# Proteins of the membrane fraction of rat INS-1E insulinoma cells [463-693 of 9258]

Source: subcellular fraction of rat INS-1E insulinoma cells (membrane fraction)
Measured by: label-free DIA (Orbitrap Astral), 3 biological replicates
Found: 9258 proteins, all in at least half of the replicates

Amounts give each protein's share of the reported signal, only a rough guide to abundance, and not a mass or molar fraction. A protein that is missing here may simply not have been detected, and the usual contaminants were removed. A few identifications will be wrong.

463. Hira, Protein HIRA: 400 ppm
464. Eif5b, Eukaryotic translation initiation factor 5B: 400 ppm
465. Erap1, Aminopeptidase: 390 ppm
466. Hexb, Beta-hexosaminidase subunit beta: 390 ppm
467. Stc1, Stanniocalcin-1: 390 ppm
468. Rab6a, Ras-related protein Rab-6A: 390 ppm
469. Hspa13, Heat shock 70 kDa protein 13: 390 ppm
470. AABR07025010.1, glyceraldehyde-3-phosphate dehydrogenase (phosphorylating): 390 ppm
471. Csnk2a1, Casein kinase II subunit alpha: 390 ppm
472. Fads2, Acyl-CoA 6-desaturase: 390 ppm
473. Fus, Fus RNA binding protein: 390 ppm
474. Ndufs1, NADH-ubiquinone oxidoreductase 75 kDa subunit, mitochondrial: 390 ppm
475. Ap2b1, AP-2 complex subunit beta: 390 ppm
476. Ilf2, Interleukin enhancer-binding factor 2: 390 ppm
477. Etfb, Electron transfer flavoprotein subunit beta: 380 ppm
478. Zfp207, Zinc finger protein 207: 380 ppm
479. Eif3e, Eukaryotic translation initiation factor 3 subunit E: 380 ppm
480. Fen1, Flap endonuclease 1: 380 ppm
481. Uqcrc1, Cytochrome b-c1 complex subunit 1, mitochondrial: 380 ppm
482. Emc1, ER membrane protein complex subunit 1: 380 ppm
483. Eif3g, Eukaryotic translation initiation factor 3 subunit G: 380 ppm
484. Ap2a1, AP-2 complex subunit alpha: 380 ppm
485. Iapp, Islet amyloid polypeptide: 380 ppm
486. Pycr2, Pyrroline-5-carboxylate reductase 2: 380 ppm
487. Dpp7, Dipeptidyl peptidase 2: 380 ppm
488. H1f10, H1.10 linker histone: 380 ppm
489. Nolc1, Nucleolar and coiled-body phosphoprotein 1: 380 ppm
490. Pds5b, Sister chromatid cohesion protein PDS5 homolog B: 380 ppm
491. Tubb4b, Tubulin beta chain: 380 ppm
492. Xab2, Pre-mRNA-splicing factor SYF1: 380 ppm
493. Aldh3a2, Aldehyde dehydrogenase family 3 member A2: 380 ppm
494. Ppp1ca, Serine/threonine-protein phosphatase PP1-alpha catalytic subunit: 380 ppm
495. Hdac2, Histone deacetylase 2: 380 ppm
496. Vps26b, VPS26 retromer complex component B: 370 ppm
497. Hint2, Histidine triad nucleotide binding protein 2: 370 ppm
498. Scaf8, SR-related CTD-associated factor 8: 370 ppm
499. Phf10, PHD finger protein 10: 370 ppm
500. Cd81, Tetraspanin: 370 ppm
501. Vamp2, Vesicle-associated membrane protein 2: 370 ppm
502. Cope, Coatomer subunit epsilon: 370 ppm
503. Cd63, CD63 antigen: 370 ppm
504. Rcn1, Reticulocalbin-1: 370 ppm
505. Nucb1, Nucleobindin-1: 370 ppm
506. Tm9sf4, Transmembrane 9 superfamily member 4: 370 ppm
507. Rab10, small monomeric GTPase: 370 ppm
508. Scamp1, Secretory carrier-associated membrane protein 1: 360 ppm
509. Eif3d, Eukaryotic translation initiation factor 3 subunit D: 360 ppm
510. Eif3b, Eukaryotic translation initiation factor 3 subunit B: 360 ppm
511. Atp6v0d1, V-type proton ATPase subunit: 360 ppm
512. Rps27l3, Ribosomal protein S27 like 3: 360 ppm
513. LOC134480898, Glyceraldehyde-3-phosphate dehydrogenase: 360 ppm
514. Ncln, BOS complex subunit NCLN: 360 ppm
515. Sucla2, Succinate--CoA ligase: 360 ppm
516. Ndufa10, NADH dehydrogenase [ubiquinone] 1 alpha subcomplex subunit 10, mitochondrial: 360 ppm
517. Ndufa13, NADH dehydrogenase [ubiquinone] 1 alpha subcomplex subunit 13: 360 ppm
518. Golga2, Golgin A2: 360 ppm
519. Prkacb, cAMP-dependent protein kinase catalytic subunit beta: 360 ppm
520. Sdha, Succinate dehydrogenase [ubiquinone] flavoprotein subunit, mitochondrial: 360 ppm
521. Nomo1, Nodal modulator 1: 360 ppm
522. Snrpe, Small nuclear ribonucleoprotein E: 360 ppm
523. Iqgap2, IQ motif containing GTPase activating protein 2: 360 ppm
524. Ankhd1, K Homology domain-containing protein: 360 ppm
525. Srp68, Signal recognition particle subunit SRP68: 360 ppm
526. Pmpcb, Mitochondrial-processing peptidase subunit beta: 360 ppm
527. Scfd1, Sec1 family domain-containing protein 1: 350 ppm
528. Acadvl, Very long-chain specific acyl-CoA dehydrogenase, mitochondrial: 350 ppm
529. Pusl1, tRNA pseudouridine synthase: 350 ppm
530. Hnrnpa3, Heterogeneous nuclear ribonucleoprotein A3: 350 ppm
531. Ptprn, Receptor-type tyrosine-protein phosphatase-like N: 350 ppm
532. Gapdh, Glyceraldehyde-3-phosphate dehydrogenase: 350 ppm
533. Srpra, Signal recognition particle receptor subunit alpha: 350 ppm
534. Eif4a1, RNA helicase: 350 ppm
535. Spock2, SPARC/osteonectin, cwcv and kazal like domains proteoglycan 2: 350 ppm
536. Sdf2l1, Stromal cell-derived factor 2-like 1: 350 ppm
537. Mesd, LRP chaperone MESD: 350 ppm
538. Napa, Alpha-soluble NSF attachment protein: 350 ppm
539. Rab11b, Ras-related protein Rab-11B: 350 ppm
540. Rab5c, small monomeric GTPase: 350 ppm
541. Pck2, Phosphoenolpyruvate carboxykinase: 340 ppm
542. Ndufs3, NADH dehydrogenase [ubiquinone] iron-sulfur protein 3, mitochondrial: 340 ppm
543. Hexa, Beta-hexosaminidase subunit alpha: 340 ppm
544. Atp6v1a, V-type proton ATPase catalytic subunit A: 340 ppm
545. Hp1bp3, Heterochromatin protein 1-binding protein 3: 340 ppm
546. Ywhaz, 14-3-3 protein zeta/delta: 340 ppm
547. Ddx6, Probable ATP-dependent RNA helicase DDX6: 340 ppm
548. Tmx1, Thioredoxin-related transmembrane protein 1: 340 ppm
549. Sdhb, Succinate dehydrogenase [ubiquinone] iron-sulfur subunit, mitochondrial: 340 ppm
550. Gapdh-ps1, Glyceraldehyde-3-phosphate dehydrogenase, pseudogene 1: 340 ppm
551. Ywhag, 14-3-3 protein gamma: 340 ppm
552. Fam20c, FAM20C: 340 ppm
553. Dpm1, Dolichol-phosphate mannosyltransferase subunit 1: 340 ppm
554. Acly, ATP-citrate synthase: 340 ppm
555. Hdgfl2, Hepatoma-derived growth factor-related protein 2: 340 ppm
556. Eif3h, Eukaryotic translation initiation factor 3 subunit H: 330 ppm
557. Fundc2, FUN14 domain-containing protein 2: 330 ppm
558. Tfam, Transcription factor A, mitochondrial: 330 ppm
559. Arl6ip5, PRA1 family protein 3: 330 ppm
560. Prdx5, Peroxiredoxin-5, mitochondrial: 330 ppm
561. Hm13, MCTS family member 2: 330 ppm
562. Eif4g1, Eukaryotic translation initiation factor 4 gamma 1: 330 ppm
563. Srsf3, Serine and arginine rich splicing factor 3: 330 ppm
564. Coro1b, Coronin: 330 ppm
565. Bcap31, B-cell receptor-associated protein: 330 ppm
566. Tomm70, Mitochondrial import receptor subunit TOM70: 330 ppm
567. Slc30a8, Proton-coupled zinc antiporter SLC30A8: 330 ppm
568. Lpcat3, Lysophospholipid acyltransferase 5: 330 ppm
569. Nipsnap1, Nipsnap homolog 1: 330 ppm
570. Ak3, GTP:AMP phosphotransferase AK3, mitochondrial: 320 ppm
571. Fxr1, RNA-binding protein FXR1: 320 ppm
572. Eif3f, Eukaryotic translation initiation factor 3 subunit F: 320 ppm
573. Supt16h, FACT complex subunit: 320 ppm
574. Pura, Purine rich element binding protein A: 320 ppm
575. Emc7, Endoplasmic reticulum membrane protein complex subunit 7: 320 ppm
576. Ndufa6, NADH dehydrogenase [ubiquinone] 1 alpha subcomplex subunit 6: 320 ppm
577. Gdap1, Ganglioside-induced differentiation-associated protein 1: 320 ppm
578. Gla, Alpha-galactosidase: 320 ppm
579. Psap, Prosaposin: 320 ppm
580. Ndufa9, NADH dehydrogenase [ubiquinone] 1 alpha subcomplex subunit 9, mitochondrial: 320 ppm
581. Slc25a12, Solute carrier family 25 member 12: 320 ppm
582. Hcfc1, Host cell factor 1: 320 ppm
583. Prkar1b, cAMP-dependent protein kinase type I-beta regulatory subunit: 320 ppm
584. Stx7, Syntaxin-7: 320 ppm
585. Gfm1, Elongation factor G, mitochondrial: 310 ppm
586. Ubxn4, UBX domain-containing protein 4: 310 ppm
587. Dhx57, RNA helicase: 310 ppm
588. Mterf3, Transcription termination factor 3, mitochondrial: 310 ppm
589. Prss53, vitamin-K-epoxide reductase (warfarin-sensitive): 310 ppm
590. Atp6v1e1, ATPase H+ transporting V1 subunit E1: 310 ppm
591. Khsrp, Far upstream element-binding protein 2: 310 ppm
592. Calu, Calumenin: 310 ppm
593. Ndufs7, NADH dehydrogenase [ubiquinone] iron-sulfur protein 7, mitochondrial: 310 ppm
594. A0ABK0M9W1, Ribosomal protein L32 like 3: 310 ppm
595. Gtf2i, General transcription factor II-I: 310 ppm
596. Ccdc47, PAT complex subunit CCDC47: 310 ppm
597. Sec63, SEC63 homolog, protein translocation regulator: 310 ppm
598. Hnrnpl, Heterogeneous nuclear ribonucleoprotein L: 310 ppm
599. Eef2, Elongation factor 2: 300 ppm
600. Ctsb, Cathepsin B: 300 ppm
601. Mpc2, Mitochondrial pyruvate carrier 2: 300 ppm
602. Sec62, Translocation protein SEC62: 300 ppm
603. Mki67, Marker of proliferation Ki-67: 300 ppm
604. Atp6v1b2, V-type proton ATPase subunit B, brain isoform: 300 ppm
605. Dynll1, Dynein light chain 1, cytoplasmic: 300 ppm
606. Mlec, Malectin: 300 ppm
607. Tcerg1, Transcription elongation regulator 1: 300 ppm
608. Syt5, Synaptotagmin-5: 290 ppm
609. Ddx17, RNA helicase: 290 ppm
610. Ddx42, ATP-dependent RNA helicase DDX42: 290 ppm
611. Fxr2, FMR1 autosomal homolog 2: 290 ppm
612. Hmgn5, High mobility group nucleosome-binding domain-containing protein 5: 290 ppm
613. Reep5, Receptor expression-enhancing protein 5: 290 ppm
614. Copg2, Coatomer subunit gamma: 290 ppm
615. Aurkb, Aurora kinase B: 290 ppm
616. Pdk3, Protein-serine/threonine kinase: 290 ppm
617. Api5, Apoptosis inhibitor 5: 290 ppm
618. Rtraf, RNA transcription, translation and transport factor protein: 290 ppm
619. Fam98b, Family with sequence similarity 98, member B: 290 ppm
620. Ap2s1, AP-2 complex subunit sigma: 290 ppm
621. Eif3l, Eukaryotic translation initiation factor 3 subunit L: 290 ppm
622. Kdm1a, Lysine-specific histone demethylase 1A: 290 ppm
623. Trim33, Tripartite motif-containing 33: 290 ppm
624. Tmc4, Voltage-gated chloride channel TMC4: 290 ppm
625. Ddx46, Probable ATP-dependent RNA helicase DDX46: 290 ppm
626. Ctbp1, C-terminal-binding protein 1: 290 ppm
627. Vapa, Vesicle-associated membrane protein-associated protein A: 290 ppm
628. Dlat, Dihydrolipoyllysine-residue acetyltransferase component of pyruvate dehydrogenase complex, mitochondrial: 280 ppm
629. Hmgn1, High-mobility group nucleosome binding domain 1: 280 ppm
630. Mt-atp8, ATP synthase F(0) complex subunit 8: 280 ppm
631. Zw10, Centromere/kinetochore protein zw10 homolog: 280 ppm
632. Dclk2, Serine/threonine-protein kinase DCLK2: 280 ppm
633. Sqor, Sulfide:quinone oxidoreductase, mitochondrial: 280 ppm
634. Sarnp, SAP domain-containing ribonucleoprotein: 280 ppm
635. Sf1, Splicing factor 1: 280 ppm
636. Lss, Lanosterol synthase: 280 ppm
637. Rab39a, small monomeric GTPase: 280 ppm
638. Spock1, Testican-1: 280 ppm
639. Clptm1, CLPTM1 regulator of GABA type A receptor forward trafficking: 280 ppm
640. Ppia, Peptidyl-prolyl cis-trans isomerase A: 280 ppm
641. Ccar1, Cell division cycle and apoptosis regulator protein 1: 280 ppm
642. Fads1, Acyl-CoA (8-3)-desaturase: 280 ppm
643. Tbl2, Transducin beta-like protein 2: 280 ppm
644. Ppp2r1a, Protein phosphatase 2 scaffold subunit A alpha: 270 ppm
645. Cox6c2, Cytochrome c oxidase subunit 6C-2: 270 ppm
646. Smc1a, Structural maintenance of chromosomes protein: 270 ppm
647. Vars1, Valine--tRNA ligase: 270 ppm
648. Tmed4, Transmembrane p24 trafficking protein 4: 270 ppm
649. Cyb5a, Cytochrome b5: 270 ppm
650. Rars2, Probable arginine--tRNA ligase, mitochondrial: 270 ppm
651. Mydgf, Myeloid-derived growth factor: 270 ppm
652. Cnpy3, Protein canopy homolog 3: 270 ppm
653. Elapor1, Endosome-lysosome associated apoptosis and autophagy regulator 1: 270 ppm
654. Dlst, Dihydrolipoyllysine-residue succinyltransferase component of 2-oxoglutarate dehydrogenase complex, mitochondrial: 270 ppm
655. Fkbp11, peptidylprolyl isomerase: 260 ppm
656. Cers2, Ceramide synthase 2: 260 ppm
657. Ubap2l, Ubiquitin associated protein 2-like: 260 ppm
658. Kif2c, Kinesin-like protein: 260 ppm
659. Smarcc2, SWI/SNF related, matrix associated, actin dependent regulator of chromatin, subfamily c, member 2: 260 ppm
660. Mars2, Methionine--tRNA ligase, mitochondrial: 260 ppm
661. Man2a1, Alpha-mannosidase 2: 260 ppm
662. Lamp2, Lysosome-associated membrane glycoprotein 2: 260 ppm
663. Cltrn, Collectrin: 260 ppm
664. Srsf2, Serine/arginine-rich splicing factor 2: 260 ppm
665. Plod3, Multifunctional procollagen lysine hydroxylase and glycosyltransferase LH3: 260 ppm
666. Kif2a, Kinesin-like protein: 260 ppm
667. Ctnnbl1, Beta-catenin-like protein 1: 260 ppm
668. Sf3b2, Splicing factor 3b, subunit 2: 260 ppm
669. Dazap1, DAZ-associated protein 1: 260 ppm
670. Pofut1, GDP-fucose protein O-fucosyltransferase 1: 260 ppm
671. Scp2, Sterol carrier protein 2: 260 ppm
672. Abcc8, ATP-binding cassette sub-family C member 8: 260 ppm
673. Pkm, Pyruvate kinase PKM: 260 ppm
674. Sel1l, SEL1L adaptor subunit of SYVN1 ubiquitin ligase: 260 ppm
675. Timm44, Mitochondrial import inner membrane translocase subunit TIM44: 260 ppm
676. Sacm1l, Phosphatidylinositol-3-phosphatase SAC1: 260 ppm
677. Arf1, ADP-ribosylation factor 1: 260 ppm
678. Fam3c, Protein FAM3C: 260 ppm
679. Fech, Ferrochelatase: 260 ppm
680. Rcc1, Regulator of chromosome condensation 1: 260 ppm
681. Snrpd3, Small nuclear ribonucleoprotein Sm D3: 250 ppm
682. Ndufb10, NADH dehydrogenase [ubiquinone] 1 beta subcomplex subunit 10: 250 ppm
683. Aifm1, Apoptosis-inducing factor 1, mitochondrial: 250 ppm
684. Pcbp1, Poly(rC) binding protein 1: 250 ppm
685. Cpsf7, Cleavage and polyadenylation specificity factor subunit 7: 250 ppm
686. Cpsf6, Cleavage and polyadenylation specificity factor subunit 6: 250 ppm
687. Sdf2, Stromal cell derived factor 2: 250 ppm
688. Pcsk1, Neuroendocrine convertase 1: 250 ppm
689. Cox15, Cytochrome c oxidase assembly homolog COX15: 250 ppm
690. Cdc5l, Cell division cycle 5-like protein: 250 ppm
691. Lrpap1, Alpha-2-macroglobulin receptor-associated protein: 250 ppm
692. Fkbp15, peptidylprolyl isomerase: 250 ppm
693. Uso1, General vesicular transport factor p115: 250 ppm